Casein kinase II subunit alpha (CSNK2A1) in Oryctolagus cuniculus

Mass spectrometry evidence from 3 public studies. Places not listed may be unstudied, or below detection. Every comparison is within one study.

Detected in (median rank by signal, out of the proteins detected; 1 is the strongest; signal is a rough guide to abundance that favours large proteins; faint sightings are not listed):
liver | rank 340 of 1100 (1 study)
liver (Oryctolagus cuniculus with Rabbit haemorrhagic disease virus) | rank 410 of 1200 (1 study)
heart left ventricle | rank 1100 of 4300 (1 study)

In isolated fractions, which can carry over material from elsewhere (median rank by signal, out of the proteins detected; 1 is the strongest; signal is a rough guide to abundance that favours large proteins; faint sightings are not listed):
brain, extracellular vesicles | rank 120 of 1600 (1 study)